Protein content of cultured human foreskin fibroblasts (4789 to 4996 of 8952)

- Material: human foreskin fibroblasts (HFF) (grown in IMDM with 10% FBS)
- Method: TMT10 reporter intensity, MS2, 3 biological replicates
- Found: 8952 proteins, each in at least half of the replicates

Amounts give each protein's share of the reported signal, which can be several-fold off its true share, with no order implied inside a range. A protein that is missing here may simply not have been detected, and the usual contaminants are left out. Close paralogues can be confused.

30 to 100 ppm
Gene name	Name
A1BG	Alpha-1B-glycoprotein
ACAD10	Acyl-CoA dehydrogenase family member 10
ACBD6	Acyl-CoA-binding domain-containing protein 6
AGAP1	Arf-GAP with GTPase, ANK repeat and PH domain-containing protein 1
AGPAT4	1-acyl-sn-glycerol-3-phosphate acyltransferase delta
ALKBH5	RNA demethylase ALKBH5
ANKRD18A/ANKRD18B	Ankyrin repeat domain-containing protein 18A
ANKRD50	Ankyrin repeat domain-containing protein 50
AP2S1	AP-2 complex subunit sigma
ARMC10	Armadillo repeat-containing protein 10
ARPP19	cAMP-regulated phosphoprotein 19
ATG12	Ubiquitin-like protein ATG12
ATG5	Autophagy protein 5
AUP1	Lipid droplet-regulating VLDL assembly factor AUP1
B4GALT1	Beta-1,4-galactosyltransferase 1
BACC1	BPTF-associated chromatin complex component 1
BBS7	BBSome complex member BBS7
BCL7C	B-cell CLL/lymphoma 7 protein family member C
BLOC1S6	Biogenesis of lysosome-related organelles complex 1 subunit 6
BMP2K	BMP-2-inducible protein kinase
BOLA3	BolA-like protein 3
CACHD1	VWFA and cache domain-containing protein 1
CAMK2G	calcium/calmodulin-dependent protein kinase
CAMKK2	Calcium/calmodulin-dependent protein kinase kinase 2
CCDC14	Coiled-coil domain-containing protein 14
CCDC51	Mitochondrial potassium channel
CCNK	Cyclin-K
CDC42EP1	Cdc42 effector protein 1
CDH13	Cadherin-13
CDH6	Cadherin-6
CDK6	Cyclin-dependent kinase 6
CDK8	Cyclin-dependent kinase 8
CERS2	Ceramide synthase 2
CGGBP1	CGG triplet repeat-binding protein 1
CHEK2	Serine/threonine-protein kinase Chk2
CLCN3	H(+)/Cl(-) exchange transporter 3
CMSS1	Protein CMSS1
COL26A1	Collagen alpha-1(XXVI) chain
COX20	Cytochrome c oxidase assembly protein COX20, mitochondrial
CPE	Carboxypeptidase E
CPNE2	Copine-2
CREB1	Cyclic AMP-responsive element-binding protein 1
CRYL1	Lambda-crystallin homolog
CSNK1D	Casein kinase I isoform delta
DAD1	Dolichyl-diphosphooligosaccharide--protein glycosyltransferase subunit DAD1
DHX40	Probable ATP-dependent RNA helicase DHX40
DLG3	Disks large homolog 3
DOHH	Deoxyhypusine hydroxylase
DSE	Dermatan-sulfate epimerase
DUSP23	Dual specificity protein phosphatase 23
E2F4	Transcription factor E2F4
EEF1A2	Elongation factor 1-alpha 2
EIF1AD	Probable RNA-binding protein EIF1AD
ENDOD1	Endonuclease domain-containing 1 protein
ENY2	Transcription and mRNA export factor ENY2
ERAL1	GTPase Era, mitochondrial
FARS2	Phenylalanine--tRNA ligase, mitochondrial
FAT4	Protocadherin Fat 4
FBXL18	F-box/LRR-repeat protein 18
FBXO38	F-box only protein 38
FIBP	Acidic fibroblast growth factor intracellular-binding protein
FUNDC2	FUN14 domain-containing protein 2
FUT8	Alpha-(1,6)-fucosyltransferase
FZD7	Frizzled-7
GGA1	ADP-ribosylation factor-binding protein GGA1
GHDC	GH3 domain-containing protein
GOLPH3L	Golgi phosphoprotein 3-like
GPATCH1	G patch domain-containing protein 1
GPD1L	Glycerol-3-phosphate dehydrogenase 1-like protein
GSE1	Genetic suppressor element 1
GTF2H3	General transcription factor IIH subunit 3
GTPBP2	GTP-binding protein 2
GUSB	Beta-glucuronidase
HIF1AN	Hypoxia-inducible factor 1-alpha inhibitor
HMCES	Abasic site processing protein HMCES
HMGXB4	HMG domain-containing protein 4
HRAS	GTPase HRas
IFFO2	Intermediate filament family orphan 2
IFT172	Intraflagellar transport protein 172 homolog
INSR	Insulin receptor
INTS10	Integrator complex subunit 10
IRF3	Interferon regulatory factor 3
JUN	Transcription factor Jun
JUND	Transcription factor JunD
KCTD12	BTB/POZ domain-containing protein KCTD12
KGD4	Alpha-ketoglutarate dehydrogenase component 4
KLHL15	Kelch-like protein 15
L1RE1	LINE-1 retrotransposable element ORF1 protein
LACTB	Serine beta-lactamase-like protein LACTB, mitochondrial
LDAF1	Lipid droplet assembly factor 1
LDAH	Lipid droplet-associated hydrolase
LENG8	Leukocyte receptor cluster member 8
LIN28B	Lin-28 homolog B
LRATD2	Protein LRATD2
LRRC42	Leucine-rich repeat-containing protein 42
LYRM4	LYR motif-containing protein 4
MAPKAP1	Target of rapamycin complex 2 subunit MAPKAP1
MCRIP1	Mapk-regulated corepressor-interacting protein 1
MIER1	Mesoderm induction early response protein 1
MPP1	55 kDa erythrocyte membrane protein
MRM3	rRNA methyltransferase 3, mitochondrial
MRPL28	Large ribosomal subunit protein bL28m
MRPL55	Large ribosomal subunit protein mL55
MRPS30	Large ribosomal subunit protein mL65
MSRB3	Peptide-methionine (R)-S-oxide reductase
MTHFS	5-formyltetrahydrofolate cyclo-ligase
MTRES1	Mitochondrial transcription rescue factor 1
MTX3	Metaxin-3
NAGLU	Alpha-N-acetylglucosaminidase
NAV3	Neuron navigator 3
NDUFB5	NADH dehydrogenase [ubiquinone] 1 beta subcomplex subunit 5, mitochondrial
NEB	Nebulin
NELL2	Protein kinase C-binding protein NELL2
NEURL4	Neuralized-like protein 4
NGLY1	Peptide-N(4)-(N-acetyl-beta-glucosaminyl)asparagine amidase
NLGN4X/NLGN4Y	Neuroligin-4, X-linked
NSUN6	tRNA (cytosine(72)-C(5))-methyltransferase NSUN6
NT5C	5'(3')-deoxyribonucleotidase, cytosolic type
NTMT1	N-terminal Xaa-Pro-Lys N-methyltransferase 1
OCC1	Overexpressed in colon carcinoma 1 protein
OCIAD2	OCIA domain-containing protein 2
OSBPL5	Oxysterol-binding protein-related protein 5
OTULIN	Ubiquitin thioesterase otulin
P3H2	Prolyl 3-hydroxylase 2
PASK	PAS domain-containing serine/threonine-protein kinase
PCDH7	Protocadherin-7
PCDHGB6/PCDHGB3	Protocadherin gamma-B6
PDE1C	Dual specificity calcium/calmodulin-dependent 3',5'-cyclic nucleotide phosphodiesterase 1C
PDSS2	All trans-polyprenyl-diphosphate synthase PDSS2
PEF1	Peflin
PEX1	Peroxisomal ATPase PEX1
PGGT1B	Geranylgeranyl transferase type-1 subunit beta
PIKFYVE	1-phosphatidylinositol 3-phosphate 5-kinase
PLS1	Plastin-1
PLSCR3	Phospholipid scramblase 3
PLXND1	Plexin-D1
POLR1D	DNA-directed RNA polymerases I and III subunit RPAC2
PRR12	Proline-rich protein 12
PTAR1	Protein prenyltransferase alpha subunit repeat-containing protein 1
PTER	N-acetyltaurine hydrolase
PTRHD1	Putative peptidyl-tRNA hydrolase PTRHD1
RAB3D	Ras-related protein Rab-3D
RANBP6	Ran-binding protein 6
RBSN	Rabenosyn-5
RFT1	Man(5)GlcNAc(2)-PP-dolichol translocation protein RFT1
RHOT1	Mitochondrial Rho GTPase 1
RIC8B	Chaperone Ric-8B
RPA3	Replication protein A 14 kDa subunit
RREB1	Ras-responsive element-binding protein 1
SAMD1	Sterile alpha motif domain-containing protein 1
SARAF	Store-operated calcium entry-associated regulatory factor
SCLY	Selenocysteine lyase
SDC4	Syndecan-4
SELENOO	Protein adenylyltransferase SelO, mitochondrial
SENP6	Sentrin-specific protease 6
SEPTIN3	Neuronal-specific septin-3
SESTD1	SEC14 domain and spectrin repeat-containing protein 1
SGCB	Beta-sarcoglycan
SIX4	Homeobox protein SIX4
SLC25A4	ADP/ATP translocase 1
SLC35A1	CMP-sialic acid transporter
SLC38A2	Sodium-coupled neutral amino acid symporter 2
SLC4A2	Anion exchange protein 2
SLC8A1	Sodium/calcium exchanger 1
SMAD3	Mothers against decapentaplegic homolog 3
SMARCA2	SWI/SNF-related matrix-associated actin-dependent regulator of chromatin subfamily A member 2
SNRPF	Small nuclear ribonucleoprotein F
SP100	Nuclear autoantigen Sp-100
SPG11	Spatacsin
SPRYD7	SPRY domain-containing protein 7
SRR	Serine racemase
SYNM	Synemin
TCEAL5	Transcription elongation factor A protein-like 5
TCF12	Transcription factor 12
TDRD3	Tudor domain-containing protein 3
TERF1	Telomeric repeat-binding factor 1
THG1L	Probable tRNA(His) guanylyltransferase
TIMM8B	Mitochondrial import inner membrane translocase subunit Tim8 B
TIMM9	Mitochondrial import inner membrane translocase subunit Tim9
TLK1	Serine/threonine-protein kinase tousled-like 1
TMEM115	Transmembrane protein 115
TMEM201	Transmembrane protein 201
TMEM209	Transmembrane protein 209
TMOD2	Tropomodulin-2
TPBG	Trophoblast glycoprotein
TRAF2	TNF receptor-associated factor 2
TTPAL	Alpha-tocopherol transfer protein-like
UBAC2	Ubiquitin-associated domain-containing protein 2
UBL4A	Ubiquitin-like protein 4A
UBP1	Upstream-binding protein 1
UCK1	Uridine-cytidine kinase 1
UQCC1	Ubiquinol-cytochrome c reductase complex assembly factor 1
UTP23	rRNA-processing protein UTP23 homolog
VIPAS39	Spermatogenesis-defective protein 39 homolog
VKORC1L1	vitamin-K-epoxide reductase (warfarin-sensitive)
WARS2	Tryptophan--tRNA ligase, mitochondrial
WDR55	WD repeat-containing protein 55
WNT5B	Protein Wnt-5b
XPO6	Exportin-6
YIF1A	Protein YIF1A
YJU2	Splicing factor YJU2
ZFAND5	AN1-type zinc finger protein 5
ZFAND6	AN1-type zinc finger protein 6
ZFP36L2	mRNA decay activator protein ZFP36L2
ZNF292	Zinc finger protein 292
ZNF579	Zinc finger protein 579
ZNF644	Zinc finger protein 644
ZNF830	Zinc finger protein 830